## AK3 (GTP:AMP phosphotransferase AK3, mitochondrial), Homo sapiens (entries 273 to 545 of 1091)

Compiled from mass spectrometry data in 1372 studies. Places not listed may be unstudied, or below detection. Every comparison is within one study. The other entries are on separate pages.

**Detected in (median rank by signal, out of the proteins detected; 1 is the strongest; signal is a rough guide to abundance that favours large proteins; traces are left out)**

- H460 cells | no. 990 of 6500 (1 study)
- HFFF2 cells | no. 1000 of 6700 (1 study)
- NB4 cells | no. 860 of 4900 (2 studies, 690 to 1000)
- MM.1S cells | no. 930 of 5600 (8 studies, middle half 860 to 1200)
- visceral adipose tissue | no. 590 of 2300 (3 studies, 540 to 1000)
- thoracic aorta | no. 1000 of 6800 (1 study)
- A549 cells (Homo sapiens with Severe acute respiratory syndrome coronavirus 2) | no. 840 of 4500 (3 studies, 680 to 1600)
- fibroblastic foci | no. 640 of 2700 (1 study)
- Ewing sarcoma cells | no. 1100 of 7300 (1 study)
- HD-MB03 cells | no. 820 of 4300 (2 studies, 760 to 870)
- urinary bladder | no. 840 of 4600 (1 study)
- iPSC-derived podocytes | no. 730 of 3400 (1 study)
- pelvis | no. 930 of 5400 (1 study)
- aortic valve | no. 780 of 3800 (1 study)
- organotypic epidermis | no. 1000 of 6700 (1 study)
- glioblastoma tumor | no. 710 of 3100 (1 study)
- A549 cells | no. 990 of 6200 (31 studies, middle half 760 to 1200)
- dermal fibroblasts | no. 920 of 5300 (10 studies, middle half 770 to 1100)
- cholangiocytes | no. 1100 of 7500 (1 study)
- oral squamous cell carcinoma tissue | no. 520 of 1700 (1 study)
- Tig120 fibroblasts | no. 750 of 3500 (1 study)
- OE19 cells | no. 720 of 3200 (1 study)
- lung alveoli | no. 520 of 1700 (1 study)
- adrenal medulla | no. 630 of 2400 (1 study)
- trigeminal ganglion | no. 610 of 2300 (1 study)
- kidney organoids | no. 800 of 3800 (2 studies, 480 to 1100)
- meninges | no. 680 of 2800 (2 studies, 670 to 680)
- hippocampal graft (Homo sapiens with Mus musculus) | no. 1100 of 7600 (1 study)
- hTERT-BJ-5ta fibroblasts | no. 620 of 2300 (1 study)
- lung tumor | no. 890 of 4700 (5 studies, 620 to 2200)
- iPSC-derived neural cells | no. 1200 of 8300 (1 study)
- coronary artery smooth muscle cells | no. 780 of 3600 (2 studies, 700 to 850)
- prefrontal cortex | no. 530 of 1600 (3 studies, 500 to 830)
- RCC4 cells | no. 1000 of 6300 (1 study)
- iPSC-derived neurons | no. 1100 of 6800 (6 studies, 910 to 1800)
- lung adenocarcinoma cells | no. 990 of 5600 (3 studies, 520 to 1400)
- H441 cells | no. 1200 of 7600 (3 studies, 660 to 1400)
- skin organoid epidermis | no. 1100 of 7100 (1 study)
- HFF-1 cells | no. 910 of 4700 (4 studies, 720 to 1400)
- T2 cells | no. 920 of 4700 (1 study)
- lung | no. 850 of 4000 (8 studies, middle half 740 to 930)
- 1BR3-hTERT cells | no. 1200 of 7400 (1 study)
- epidermis of skin equivalent | no. 810 of 3700 (1 study)
- THP-1 macrophages (Homo sapiens with Vaccinia virus) | no. 1100 of 7200 (1 study)
- glomerulus | no. 580 of 1800 (5 studies, 360 to 630)
- QH cells | no. 810 of 3500 (1 study)
- glioblastoma | no. 800 of 3400 (8 studies, middle half 590 to 930)
- dorsolateral prefrontal cortex | no. 720 of 2800 (1 study)
- A431 cells | no. 1100 of 6200 (4 studies, 720 to 1800)
- EA.hy926 cells | no. 1200 of 7900 (2 studies, 890 to 1500)
- SU.86.86 cells | no. 1200 of 7900 (1 study)
- iPSC-derived midbrain progenitor cells | no. 1100 of 6700 (1 study)
- PSN1 cells | no. 1300 of 8900 (1 study)
- neural stem cells | no. 1300 of 8400 (2 studies, 820 to 1700)
- U251 cells | no. 1000 of 5400 (3 studies, 820 to 1200)
- SGBS preadipocytes | no. 710 of 2600 (1 study)
- ML-2 cells | no. 1100 of 5800 (1 study)
- HCT-15 cells | no. 1100 of 5900 (2 studies, 810 to 1300)
- skull | no. 910 of 4200 (2 studies, 580 to 1200)
- high-grade glioma | no. 830 of 3500 (2 studies, 790 to 870)
- Panc 10.05 cells | no. 1000 of 5500 (1 study)
- terminal ileum | no. 550 of 1500 (1 study)
- BT-20 cells | no. 1100 of 6000 (2 studies)
- KG-1a cells | no. 1100 of 6000 (1 study)
- DAOY cells | no. 1100 of 5900 (2 studies, 1000 to 1200)
- skin dermal-epidermal junction | no. 430 of 920 (1 study)
- cerebral organoids | no. 1100 of 5700 (8 studies, middle half 920 to 1200)
- NCI-H929 cells | no. 1300 of 8500 (1 study)
- dentate gyrus | no. 1000 of 4900 (1 study)
- TT cells | no. 1300 of 8100 (1 study)
- colon submucosa/wall | no. 790 of 3000 (1 study)
- DKFZ-BT40 cells | no. 1100 of 5600 (1 study)
- teratoma | no. 850 of 3400 (1 study)
- ileal surface epithelium | no. 470 of 1100 (1 study)
- A673 cells | no. 1100 of 5900 (2 studies, 610 to 1600)
- amygdala | no. 600 of 1700 (1 study)
- SKM-1 cells | no. 1100 of 6000 (1 study)
- internal thoracic artery endothelial cells | no. 800 of 3000 (1 study)
- cultured cancer cells | no. 1300 of 8300 (1 study)
- endometrial stromal cells | no. 520 of 1300 (1 study)
- cortical organoids | no. 1000 of 4800 (5 studies, 600 to 2300)
- olfactory bulb | no. 810 of 3000 (2 studies, 610 to 1000)
- acute myeloid leukemia cells | no. 970 of 4300 (1 study)
- memory T cells | no. 1100 of 5500 (1 study)
- temporal lobe | no. 910 of 3800 (1 study)
- intervertebral disc (Homo sapiens with Mycobacterium tuberculosis) | no. 550 of 1400 (1 study)
- epidermis | no. 740 of 2400 (2 studies, 420 to 1100)
- bone marrow leukemic blasts | no. 700 of 2200 (1 study)
- bronchial epithelial cells | no. 910 of 3700 (3 studies, 860 to 1300)
- iPSC-derived microglia | no. 1000 of 4800 (4 studies, 830 to 1700)
- ovary | no. 900 of 3600 (2 studies, 850 to 960)
- neural progenitor cells | no. 1100 of 5700 (5 studies, 460 to 1400)
- amniotic fluid cells | no. 790 of 2700 (1 study)
- breast tumor | no. 920 of 3700 (8 studies, middle half 740 to 1000)
- CD34+ bone marrow cells | no. 980 of 4100 (1 study)
- Calu-3 cells | no. 1300 of 7400 (2 studies, 940 to 1700)
- parietal cortex | no. 930 of 3700 (1 study)
- temporal cortex | no. 1100 of 4800 (2 studies, 850 to 1300)
- prostate tumor orthograft (Homo sapiens with Mus musculus) | no. 840 of 3000 (1 study)
- liver sinusoidal endothelial cells | no. 1300 of 6800 (1 study)
- BT-549 cells | no. 1200 of 5900 (4 studies, 860 to 1500)
- urothelial cells | no. 1300 of 7500 (1 study)
- iris | no. 820 of 2800 (1 study)
- white matter | no. 790 of 2600 (5 studies, 730 to 880)
- bladder cancer cell lines | no. 1100 of 4900 (1 study)
- metastatic tumor | no. 710 of 2100 (1 study)
- bronchial epithelial cells (Homo sapiens with Severe acute respiratory syndrome-related coronavirus) | no. 1100 of 5400 (1 study)
- melanoma tumor | no. 810 of 2700 (1 study)
- ovarian carcinoma | no. 1000 of 4400 (1 study)
- AML blasts | no. 1200 of 5800 (2 studies, 940 to 1400)
- alveolar type 2 epithelial cells | no. 800 of 2600 (1 study)
- MCF7 cells | no. 1100 of 4600 (31 studies, middle half 920 to 1400)
- glioma stem cells | no. 1300 of 7000 (3 studies, 900 to 1400)
- articular chondrocytes | no. 1300 of 7200 (1 study)
- WM239A cells | no. 1300 of 7200 (1 study)
- brain microvascular endothelial cells | no. 1100 of 4900 (5 studies, 960 to 1200)
- tumor pericytes | no. 1200 of 5600 (1 study)
- urothelial cells (Homo sapiens with BK polyomavirus) | no. 1400 of 7500 (1 study)
- urothelial tumoroids | no. 980 of 3800 (1 study)
- A549 cells (Homo sapiens with Simian adenovirus Y25 with Severe acute respiratory syndrome coronavirus 2) | no. 1300 of 6400 (1 study)
- dermal lymphatic endothelial cells | no. 1100 of 4600 (1 study)
- Kasumi-1 cells | no. 1100 of 4500 (3 studies, 1000 to 1700)
- cancer cell lines | no. 1300 of 6900 (2 studies, 990 to 1700)
- A549 cells (Homo sapiens with Human adenovirus C serotype 5) | no. 1200 of 5600 (1 study)
- HPAC cells | no. 1000 of 4100 (2 studies, 740 to 1300)
- 143B cells | no. 1100 of 4500 (1 study)
- Caco-2 cells (Homo sapiens with Severe acute respiratory syndrome coronavirus 2) | no. 1200 of 5200 (3 studies, 880 to 1600)
- MM6 cells | no. 1200 of 5900 (1 study)
- MDA-MB-436 cells | no. 650 of 1600 (1 study)
- Ishikawa cells | no. 1300 of 6800 (1 study)
- KM12L4a cells | no. 1200 of 5600 (1 study)
- lentoid bodies | no. 1500 of 8700 (1 study)
- KG-1 cells | no. 1300 of 6000 (1 study)
- A549 cells (Homo sapiens with Influenza B virus) | no. 1200 of 5300 (1 study)
- fibroblasts | no. 1300 of 6800 (5 studies, 440 to 2600)
- thyroid | no. 720 of 1900 (3 studies, 680 to 740)
- BE(2)-C cells | no. 1400 of 7400 (1 study)
- NIH:OVCAR-3 cells | no. 1200 of 4900 (1 study)
- keratinocytes | no. 1000 of 4000 (5 studies, 1000 to 1500)
- breast | no. 840 of 2600 (5 studies, 710 to 940)
- cerebellum | no. 1000 of 3700 (5 studies, 790 to 1300)
- iPSC-derived skeletal muscle cells | no. 560 of 1200 (1 study)
- 293T cells (Homo sapiens with Severe acute respiratory syndrome coronavirus 2) | no. 1400 of 7600 (1 study)
- bone marrow mesenchymal stem cells | no. 1000 of 4000 (3 studies, 920 to 1000)
- ABC-1 cells | no. 960 of 3300 (1 study)
- NUGC-4 cells | no. 800 of 2300 (1 study)
- dermis | no. 840 of 2500 (2 studies, 510 to 1200)
- pancreatic β-like cell spheroids | no. 810 of 2400 (1 study)
- SK-N-BE(2) cells | no. 1400 of 6600 (2 studies, 1200 to 1500)
- iPSC-derived macrophages | no. 1100 of 4500 (4 studies, 490 to 1500)
- prostate cancer organoids | no. 1400 of 7100 (1 study)
- myotubes | no. 850 of 2500 (3 studies, 800 to 990)
- GSC456 glioblastoma stem cells | no. 1400 of 7000 (1 study)
- SUIT-2.028 cells | no. 710 of 1700 (1 study)
- neutrophils | no. 940 of 3100 (4 studies, 590 to 1600)
- bronchial epithelial cells (Homo sapiens with Severe acute respiratory syndrome coronavirus 2) | no. 1200 of 5400 (1 study)
- MOLM-13 cells | no. 1300 of 5800 (3 studies, 760 to 1500)
- distal colon | no. 670 of 1600 (1 study)
- intestine | no. 830 of 2400 (2 studies, 620 to 1000)
- THP-1 macrophages | no. 1200 of 4800 (8 studies, middle half 900 to 1300)
- mature scar | no. 640 of 1400 (1 study)
- TEX cells | no. 1400 of 6800 (1 study)
- infrarenal aorta | no. 830 of 2300 (1 study)
- SIG-M5 cells | no. 1300 of 5800 (1 study)
- SW1990 cells | no. 1400 of 7000 (1 study)
- MelJuSo cells | no. 1400 of 6700 (1 study)
- CD4+ T cells | no. 1500 of 7700 (3 studies, 1400 to 1800)
- cytotrophoblast progenitor cells | no. 940 of 2900 (1 study)
- Flp-In T-REx 293 cells | no. 1600 of 8300 (1 study)
- THP-1 cells | no. 1200 of 4600 (18 studies, middle half 1000 to 1600)
- mesangial cells | no. 1400 of 6800 (1 study)
- OKF6/TERT1 cells | no. 1100 of 4100 (1 study)
- esophagus | no. 1000 of 3400 (5 studies, 520 to 1100)
- Calu-3 cells (Homo sapiens with Severe acute respiratory syndrome coronavirus 2) | no. 1500 of 7400 (4 studies, 1100 to 1800)
- head and neck squamous cell carcinoma tumor | no. 1700 of 9200 (1 study)
- SQ20B cells | no. 1000 of 3200 (1 study)
- oral squamous cell carcinoma | no. 1200 of 4600 (1 study)
- LPS141 cells | no. 1400 of 6600 (1 study)
- luminal progenitor cells | no. 1300 of 5800 (1 study)
- naive T cells | no. 1300 of 5400 (1 study)
- proximal colon | no. 700 of 1600 (1 study)
- Mono-Mac-6 cells | no. 1400 of 6000 (1 study)
- occipital cortex | no. 1100 of 3800 (1 study)
- Merkel cell carcinoma xenograft tumor (Homo sapiens with Mus musculus) | no. 1900 of 11000 (1 study)
- EOL-1 cells | no. 1400 of 5900 (1 study)
- SK-N-SH cells | no. 1000 of 3300 (1 study)
- DLD-1 cells | no. 1200 of 4200 (8 studies, middle half 940 to 1300)
- AC16 cells (Homo sapiens with Severe acute respiratory syndrome coronavirus 2) | no. 1200 of 4400 (1 study)
- mesenchymal stem cells | no. 1200 of 4800 (4 studies, 490 to 1700)
- bone marrow stromal stem cells | no. 1100 of 3700 (1 study)
- Hs 578T cells | no. 1400 of 5600 (2 studies, 850 to 1900)
- MD55A3 cells | no. 1600 of 7700 (1 study)
- ReN-derived astrocytes | no. 880 of 2300 (1 study)
- OPM-2 cells | no. 1700 of 8100 (1 study)
- neuroblastoma cells | no. 1100 of 3800 (1 study)
- BJ-5ta cells | no. 1500 of 6400 (1 study)
- H1299 cells | no. 1600 of 7300 (3 studies, 960 to 1900)
- OCI-AML5 cells | no. 1400 of 5900 (1 study)
- meibomian gland carcinoma cells | no. 1100 of 3800 (1 study)
- endothelial cells | no. 1200 of 4300 (1 study)
- patient-derived glioblastoma cells | no. 1200 of 4100 (1 study)
- pluripotent stem cell-derived neurons | no. 1200 of 4100 (1 study)
- esophageal epithelium | no. 930 of 2500 (1 study)
- midbrain organoids | no. 1200 of 4400 (2 studies, 1200 to 1300)
- skin fibroblasts | no. 1200 of 4100 (8 studies, middle half 930 to 1400)
- NCI-H660 cells | no. 1800 of 9500 (1 study)
- OCI-AML2 cells | no. 1400 of 5200 (2 studies, 1200 to 1500)
- U1 cells (Homo sapiens with Human immunodeficiency virus 1) | no. 1500 of 6400 (1 study)
- LN-18 cells | no. 890 of 2300 (1 study)
- EGI-1 cells | no. 1400 of 5800 (1 study)
- ChiPS4 cells | no. 1200 of 3900 (1 study)
- RMG-1 cells | no. 960 of 2500 (1 study)
- hESC-derived organoids | no. 1600 of 7200 (1 study)
- induced regulatory T cells | no. 1100 of 3500 (1 study)
- intervertebral disc | no. 710 of 1400 (1 study)
- differentiated neurons | no. 1100 of 3200 (1 study)
- LS174T cells | no. 1300 of 4700 (2 studies, 1300 to 1400)
- choroid plexus organoids | no. 1500 of 6300 (1 study)
- T24 cells | no. 1700 of 7700 (2 studies, 1500 to 1900)
- RPE1 cells | no. 1200 of 3800 (4 studies, 760 to 1900)
- RS4;11 cells | no. 1500 of 5800 (1 study)
- SK-N-SH cells (Homo sapiens with West Nile virus) | no. 1100 of 3200 (1 study)
- A2780 cells | no. 1500 of 6100 (4 studies, 780 to 2400)
- MEL202 R625G-DEG cells | no. 1700 of 7900 (1 study)
- PC-3 cells | no. 1600 of 6400 (9 studies, middle half 1300 to 1800)
- olfactory neuroepithelial cells | no. 1000 of 2900 (1 study)
- HaCaT cells | no. 1400 of 4900 (6 studies, 590 to 2500)
- BLM cells | no. 1700 of 7700 (1 study)
- aortic smooth muscle cells | no. 1400 of 5300 (1 study)
- IMR-90 cells | no. 1700 of 7500 (1 study)
- PeTa cells | no. 1200 of 3700 (1 study)
- Burkitt lymphoma tumor | no. 1400 of 4900 (1 study)
- small intestine epithelium | no. 580 of 890 (1 study)
- NUGC cells | no. 930 of 2200 (1 study)
- SK-N-BE(2) cells (Homo sapiens with Human alphaherpesvirus 3) | no. 1500 of 5600 (1 study)
- B cells | no. 1400 of 4900 (2 studies, 1100 to 1600)
- RT-112 cells | no. 1000 of 2600 (1 study)
- SW620 cells | no. 1600 of 6500 (5 studies, 920 to 1800)
- monocyte-derived macrophages | no. 1300 of 4300 (9 studies, middle half 940 to 1900)
- BT40 cells | no. 1400 of 4600 (1 study)
- HFFF2 cells (Homo sapiens with Human betaherpesvirus 5) | no. 1700 of 6800 (1 study)
- 293T cells | no. 1500 of 5400 (2 studies, 1400 to 1600)
- CD3+ T cells | no. 1100 of 3100 (1 study)
- glioblastoma stem cells | no. 1100 of 2900 (2 studies, 660 to 1500)
- MKL-1 cells (Homo sapiens with Merkel cell polyomavirus) | no. 1300 of 3900 (1 study)
- cerebellar cortex | no. 780 of 1500 (1 study)
- MV4-11 cells | no. 1600 of 6300 (6 studies, 1200 to 2500)
- HAP1 cells | no. 1700 of 7100 (11 studies, middle half 1300 to 2000)
- brain organoids (Homo sapiens with Oropouche virus) | no. 1500 of 5200 (1 study)
- cardiac microtissue | no. 1200 of 3300 (1 study)
- embryonic stem cells | no. 1700 of 7100 (6 studies, 1200 to 2800)
- HK-2 cells (Homo sapiens with Severe acute respiratory syndrome coronavirus 2) | no. 1400 of 4300 (1 study)
- LUHMES cells | no. 1400 of 4700 (2 studies, 1300 to 1500)
- MKN45 cells | no. 1000 of 2400 (1 study)
- bile | no. 940 of 2000 (2 studies, 590 to 1300)
- IGROV1 cells | no. 1500 of 5200 (1 study)
- SD-1 cells | no. 1600 of 5700 (1 study)
- SK-N-SH cells (Homo sapiens with Japanese encephalitis virus) | no. 1200 of 3200 (1 study)
- HCC1937 cells | no. 1300 of 4100 (1 study)
- PL45 cells | no. 1000 of 2500 (1 study)
- KMS-34 cells | no. 1400 of 4700 (1 study)
- A431/CCKBR cells | no. 1200 of 3500 (1 study)
- RERF-LC-KJ cells | no. 1200 of 3300 (1 study)
- trophoblast stem cells | no. 1500 of 5200 (2 studies, 1200 to 1800)
- WaGa cells (Homo sapiens with Merkel cell polyomavirus) | no. 1400 of 4200 (1 study)
- pancreatic ductal adenocarcinoma xenograft (Homo sapiens with Mus musculus) | no. 1100 of 2800 (1 study)
- SiHa cells (Homo sapiens with Human papillomavirus type 16) | no. 1300 of 3900 (1 study)
- regulatory T cells | no. 1200 of 3100 (1 study)
- HPAF-II cells | no. 1200 of 3400 (2 studies, 940 to 1500)
- hTERT RPE-1 cells | no. 1800 of 7100 (3 studies, 1500 to 2300)
- gingiva | no. 810 of 1400 (1 study)
- HEK293 cells | no. 1700 of 6400 (41 studies, middle half 1300 to 2100)
- DU145 cells | no. 1700 of 6200 (2 studies, 1500 to 1900)